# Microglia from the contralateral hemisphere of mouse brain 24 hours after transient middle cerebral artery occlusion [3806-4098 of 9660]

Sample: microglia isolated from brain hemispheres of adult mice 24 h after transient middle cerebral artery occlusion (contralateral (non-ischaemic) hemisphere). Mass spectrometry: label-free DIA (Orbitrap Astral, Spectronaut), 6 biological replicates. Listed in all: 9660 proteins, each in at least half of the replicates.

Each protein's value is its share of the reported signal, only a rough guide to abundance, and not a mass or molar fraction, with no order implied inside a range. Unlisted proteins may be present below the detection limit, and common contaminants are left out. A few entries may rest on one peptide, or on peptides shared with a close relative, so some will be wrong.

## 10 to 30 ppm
gene,protein
Abca2,ATP-binding cassette sub-family A member 2
Abcb11,Bile salt export pump
Abhd15,Protein ABHD15
Acot11,Acyl-coenzyme A thioesterase 11
Actr10,Actin-related protein 10
Adgrf5,Adhesion G protein-coupled receptor F5
Aldh16a1,Aldehyde dehydrogenase family 16 member A1
Alg14,UDP-N-acetylglucosamine transferase subunit ALG14
Ano10,Anoctamin-10
Antxr1,Anthrax toxin receptor 1
Aoc3,Amine oxidase [copper-containing] 3
Aox3,Aldehyde oxidase 3
Arhgap22,Rho GTPase-activating protein 22
Arhgap44,Rho GTPase-activating protein 44
Arid3b,AT-rich interactive domain-containing protein 3B
Atg5,Autophagy protein 5
Atp6v0a2,V-type proton ATPase 116 kDa subunit a 2
B4galnt1,"Beta-1,4 N-acetylgalactosaminyltransferase 1"
Babam2,BRISC and BRCA1-A complex member 2
Bag6,Large proline-rich protein BAG6
Bckdha,"2-oxoisovalerate dehydrogenase subunit alpha, mitochondrial"
Bcl10,B-cell lymphoma/leukemia 10
Blnk,B-cell linker protein
Bltp1,Bridge-like lipid transfer protein family member 1
Borcs5,BLOC-1-related complex subunit 5
Btbd8,BTB/POZ domain-containing protein 8
C5ar1,C5a anaphylatoxin chemotactic receptor 1
Cartpt,Cocaine- and amphetamine-regulated transcript protein
Ccdc43,Coiled-coil domain-containing protein 43
Ccdc50,Coiled-coil domain-containing protein 50
Ccdc51,Mitochondrial potassium channel
Cd200,OX-2 membrane glycoprotein
Cd5l,CD5 antigen-like
Cd82,CD82 antigen
Cdc23,Cell division cycle protein 23 homolog
Cdc26,Anaphase-promoting complex subunit CDC26
Cdk5,Cyclin-dependent kinase 5
Cebpb,CCAAT/enhancer-binding protein beta
Cep350,Centrosome-associated protein 350
Cert1,Ceramide transfer protein
Cetn3,Centrin-3
Cgn,Cingulin
Chid1,Chitinase domain-containing protein 1
Chmp6,Charged multivesicular body protein 6
Cilp,Cartilage intermediate layer protein 1
Clasp1,CLIP-associating protein 1
Cln5,Bis(monoacylglycero)phosphate synthase CLN5
Cnot2,CCR4-NOT transcription complex subunit 2
Cog8,Conserved oligomeric Golgi complex subunit 8
Col4a4,Collagen alpha-4(IV) chain
Col5a2,Collagen alpha-2(V) chain
Cop1,E3 ubiquitin-protein ligase COP1
Cplx2,Complexin-2
Cpm,Carboxypeptidase M
Cpne6,Copine-6
Cpox,"Oxygen-dependent coproporphyrinogen-III oxidase, mitochondrial"
Cpt1c,Palmitoyl thioesterase CPT1C
Cwf19l2,CWF19-like protein 2
Cyfip2,Cytoplasmic FMR1-interacting protein 2
Dap,Death-associated protein 1
Dclk1,Serine/threonine-protein kinase DCLK1
Ddhd2,Triacylglycerol hydrolase DDHD2
Ddx59,Probable ATP-dependent RNA helicase DDX59
Dgkq,Diacylglycerol kinase theta
Dhx57,Putative ATP-dependent RNA helicase DHX57
Diablo,Diablo IAP-binding mitochondrial protein
Dmac2l,"ATP synthase subunit s, mitochondrial"
Dnajb12,DnaJ homolog subfamily B member 12
Dnajc30,"DnaJ homolog subfamily C member 30, mitochondrial"
Dnali1,Axonemal dynein light intermediate polypeptide 1
Dnm1,Dynamin-1
Dnm3,Dynamin-3
Dnmt1,DNA (cytosine-5)-methyltransferase 1
Dpagt1,UDP-N-acetylglucosamine--dolichyl-phosphate N-acetylglucosaminephosphotransferase
Dpp10,Inactive dipeptidyl peptidase 10
Dtna,Dystrobrevin alpha
Dync2h1,Cytoplasmic dynein 2 heavy chain 1
Dynlt1,Dynein light chain Tctex-type 1
Dzip3,E3 ubiquitin-protein ligase DZIP3
Eef1e1,Eukaryotic translation elongation factor 1 epsilon-1
Eefsec,Selenocysteine-specific elongation factor
Eif2ak2,"Interferon-induced, double-stranded RNA-activated protein kinase"
Elac2,Zinc phosphodiesterase ELAC protein 2
Emc6,ER membrane protein complex subunit 6
Ephb2,Ephrin type-B receptor 2
Eri1,3'-5' exoribonuclease 1
Ermn,Ermin
Exoc4,Exocyst complex component 4
Fah,Fumarylacetoacetase
Fam114a2,Protein FAM114A2
Fbxo4,F-box only protein 4
Fcgr3,Low affinity immunoglobulin gamma Fc region receptor III
Fgfr4,Fibroblast growth factor receptor 4
Fkbp9,Peptidyl-prolyl cis-trans isomerase FKBP9
Frrs1l,DOMON domain-containing protein FRRS1L
Gabarapl1,Gamma-aminobutyric acid receptor-associated protein-like 1
Gabarapl2,Gamma-aminobutyric acid receptor-associated protein-like 2
Gadd45gip1,Large ribosomal subunit protein mL64
Gal3st3,Galactose-3-O-sulfotransferase 3
Galnt7,N-acetylgalactosaminyltransferase 7
Gap43,Neuromodulin
Gfm1,"Elongation factor G, mitochondrial"
Ggps1,Geranylgeranyl pyrophosphate synthase
Ghdc,GH3 domain-containing protein
Gk,Glycerol kinase
Gnpda2,Glucosamine-6-phosphate deaminase 2
Golph3l,Golgi phosphoprotein 3-like
Gstt1,Glutathione S-transferase theta-1
Gulp1,PTB domain-containing engulfment adapter protein 1
Helb,DNA helicase B
Hepacam,Hepatic and glial cell adhesion molecule
Hmgcs1,"Hydroxymethylglutaryl-CoA synthase, cytoplasmic"
Hoatz,Cilia- and flagella-associated protein HOATZ
Hspa12a,Heat shock 70 kDa protein 12A
Hspb8,Heat shock protein beta-8
Iba57,"Iron-sulfur cluster assembly factor IBA57, mitochondrial"
Icam5,Intercellular adhesion molecule 5
Ikbkg,NF-kappa-B essential modulator
Ikzf5,Zinc finger protein Pegasus
Ilvbl,2-hydroxyacyl-CoA lyase 2
Ints12,Integrator complex subunit 12
Irf4,Interferon regulatory factor 4
Irf9,Interferon regulatory factor 9
Isy1,Pre-mRNA-splicing factor ISY1 homolog
Itgb8,Integrin beta-8
Kank4,KN motif and ankyrin repeat domain-containing protein 4
Kiaa1671,Uncharacterized protein KIAA1671
Klc2,Kinesin light chain 2
Krr1,KRR1 small subunit processome component homolog
Leo1,RNA polymerase-associated protein LEO1
Limch1,LIM and calponin homology domains-containing protein 1
Lnpep,Leucyl-cystinyl aminopeptidase
Lsm12,Protein LSM12
Lyplal1,Lysophospholipase-like protein 1
Lyz1,Lysozyme C-1
Magt1,Dolichyl-diphosphooligosaccharide--protein glycosyltransferase subunit MAGT1
Map2k6,Dual specificity mitogen-activated protein kinase kinase 6
Mapkap1,Target of rapamycin complex 2 subunit MAPKAP1
Maz,Myc-associated zinc finger protein
Mbd2,Methyl-CpG-binding domain protein 2
Mfsd5,Molybdate-anion transporter
Mgmt,Methylated-DNA--protein-cysteine methyltransferase
Mia2,Melanoma inhibitory activity protein 2
Mindy2,Ubiquitin carboxyl-terminal hydrolase MINDY-2
Mospd1,Motile sperm domain-containing protein 1
Mrpl22,Large ribosomal subunit protein uL22m
Msh6,DNA mismatch repair protein Msh6
Mtcl2,Microtubule cross-linking factor 2
Mthfs,5-formyltetrahydrofolate cyclo-ligase
Mtnd4,NADH-ubiquinone oxidoreductase chain 4
Mto1,"5-taurinomethyluridine-[tRNA] synthase subunit MTO1, mitochondrial"
Mtor,Serine/threonine-protein kinase mTOR
Myd88,Myeloid differentiation primary response protein MyD88
Myo6,Unconventional myosin-VI
N4bp1,NEDD4-binding protein 1
Nars2,Asparaginyl-tRNA synthetase
Nek6,Serine/threonine-protein kinase Nek6
Nfyb,Nuclear transcription factor Y subunit beta
Ninj1,Ninjurin-1
Nmnat3,Nicotinamide/nicotinic acid mononucleotide adenylyltransferase 3
Npm3,Nucleoplasmin-3
Nrm,Nurim
Nsdhl,"Sterol-4-alpha-carboxylate 3-dehydrogenase, decarboxylating"
Nsmce2,E3 SUMO-protein ligase NSE2
Nudcd1,NudC domain-containing protein 1
Nup188,Nucleoporin NUP188
Odf2,Outer dense fiber protein 2
Pag1,Phosphoprotein associated with glycosphingolipid-enriched microdomains 1
Palld,Palladin
Papola,Poly(A) polymerase alpha
Pbrm1,Protein polybromo-1
Pcbd1,Pterin-4-alpha-carbinolamine dehydratase
Pcsk1,Neuroendocrine convertase 1
Pcyox1l,Prenylcysteine oxidase 1-like
Pdlim2,PDZ and LIM domain protein 2
Pgm2l1,"Glucose 1,6-bisphosphate synthase"
Phf1,PHD finger protein 1
Phf23,PHD finger protein 23
Pip4p2,"Type 2 phosphatidylinositol 4,5-bisphosphate 4-phosphatase"
Pkn1,Serine/threonine-protein kinase N1
Pkp4,Plakophilin-4
Plod1,"Procollagen-lysine,2-oxoglutarate 5-dioxygenase 1"
Polr2f,"DNA-directed RNA polymerases I, II, and III subunit RPABC2"
Ppil3,Peptidyl-prolyl cis-trans isomerase-like 3
Ppp1r8,Nuclear inhibitor of protein phosphatase 1
Ppp2r5c,Serine/threonine-protein phosphatase 2A 56 kDa regulatory subunit gamma isoform
Preb,Guanine nucleotide-exchange factor SEC12
Prg2,Bone marrow proteoglycan
Prune2,Protein prune homolog 2
Psmf1,Proteasome inhibitor PI31 subunit
Pyhin1,Pyrin and HIN domain-containing protein 1
Q8K039,Uncharacterized protein KIAA1143 homolog
Q9CYI0,Protein Njmu-R1
Rab43,Ras-related protein Rab-43
Rasa3,Ras GTPase-activating protein 3
Rasip1,Ras-interacting protein 1
Rbbp6,E3 ubiquitin-protein ligase RBBP6
Rbck1,RanBP-type and C3HC4-type zinc finger-containing protein 1
Rbl2,Retinoblastoma-like protein 2
Rbm42,RNA-binding protein 42
Rcor1,REST corepressor 1
Rer1,Protein RER1
Retnlg,Resistin-like gamma
Rhof,Rho-related GTP-binding protein RhoF
Rnaseh2b,Ribonuclease H2 subunit B
Rpl36a,Large ribosomal subunit protein eL42
Rplp1,Large ribosomal subunit protein P1
Rprd1a,Regulation of nuclear pre-mRNA domain-containing protein 1A
Rprd2,Regulation of nuclear pre-mRNA domain-containing protein 2
Rtf2,Replication termination factor 2
Rtn4ip1,"NAD(P)H oxidoreductase RTN4IP1, mitochondrial"
Runx1,Runt-related transcription factor 1
Rusf1,RUS family member 1
Scrn2,Secernin-2
Sdhaf2,"Succinate dehydrogenase assembly factor 2, mitochondrial"
Sec11c,Signal peptidase complex catalytic subunit SEC11C
Sec24a,Protein transport protein Sec24A
Septin5,Septin-5
Serinc3,Serine incorporator 3
Sipa1,Signal-induced proliferation-associated protein 1
Sirpa,Tyrosine-protein phosphatase non-receptor type substrate 1
Slc22a17,Solute carrier family 22 member 17
Slc25a35,Solute carrier family 25 member 35
Slc39a7,Zinc transporter SLC39A7
Slc7a11,Cystine/glutamate transporter
Slco1c1,Solute carrier organic anion transporter family member 1C1
Smad1,Mothers against decapentaplegic homolog 1
Smarca2,SWI/SNF-related matrix-associated actin-dependent regulator of chromatin subfamily A member 2
Smc6,Structural maintenance of chromosomes protein 6
Smim15,Small integral membrane protein 15
Smurf1,E3 ubiquitin-protein ligase SMURF1
Snapin,SNARE-associated protein Snapin
Snta1,Alpha-1-syntrophin
Sntb2,Beta-2-syntrophin
Spast,Spastin
Srgap3,SLIT-ROBO Rho GTPase-activating protein 3
Stam2,Signal transducing adapter molecule 2
Stat6,Signal transducer and transcription activator 6
Strn4,Striatin-4
Stx4,Syntaxin-4
Stx5,Syntaxin-5
Stxbp5,Syntaxin-binding protein 5
Surf1,Surfeit locus protein 1
Surf4,Surfeit locus protein 4
Svip,Small VCP/p97-interacting protein
Tanc2,Protein TANC2
Tbc1d13,TBC1 domain family member 13
Tbce,Tubulin-specific chaperone E
Terf2ip,Telomeric repeat-binding factor 2-interacting protein 1
Tgfbr1,TGF-beta receptor type-1
Thap11,THAP domain-containing protein 11
Timm21,Mitochondrial import inner membrane translocase subunit Tim21
Tlr13,Toll-like receptor 13
Tmem160,Transmembrane protein 160
Tmem205,Transmembrane protein 205
Tmem234,Transmembrane protein 234
Tmod1,Tropomodulin-1
Tnrc6b,Trinucleotide repeat-containing gene 6B protein
Tom1,Target of Myb1 membrane trafficking protein
Tom1l1,TOM1-like protein 1
Tor4a,Torsin-4A
Tram1,Translocating chain-associated membrane protein 1
Triqk,Triple QxxK/R motif-containing protein
Tsc22d1,TSC22 domain family protein 1
Tsc22d4,TSC22 domain family protein 4
Tsfm,"Elongation factor Ts, mitochondrial"
Tspan6,Tetraspanin-6
Uba52,Ubiquitin-ribosomal protein eL40 fusion protein
Ubl3,Ubiquitin-like protein 3
Ugt1a7,UDP-glucuronosyltransferase 1A7
Unc5b,Netrin receptor UNC5B
Uprt,Uracil phosphoribosyltransferase homolog
Uqcc2,Ubiquinol-cytochrome c reductase complex assembly factor 2
Usp3,Ubiquitin carboxyl-terminal hydrolase 3
Usp39,Ubiquitin carboxyl-terminal hydrolase 39
Vps26c,Vacuolar protein sorting-associated protein 26C
Vps28,Vacuolar protein sorting-associated protein 28 homolog
Vps33b,Vacuolar protein sorting-associated protein 33B
Wapl,Wings apart-like protein homolog
Wbp4,WW domain-binding protein 4
Wdr43,WD repeat-containing protein 43
Wdr77,Methylosome protein WDR77
Xrcc5,X-ray repair cross-complementing protein 5
Yeats4,YEATS domain-containing protein 4
Yipf6,Protein YIPF6
Ypel5,Protein yippee-like 5
Ythdc1,YTH domain-containing protein 1
Zc3h11a,Zinc finger CCCH domain-containing protein 11A
Zc3hav1,Zinc finger CCCH-type antiviral protein 1
Zc3hc1,Zinc finger C3HC-type protein 1
Zcchc24,Zinc finger CCHC domain-containing protein 24
Zfyve19,Abscission/NoCut checkpoint regulator
Znf385a,Zinc finger protein 385A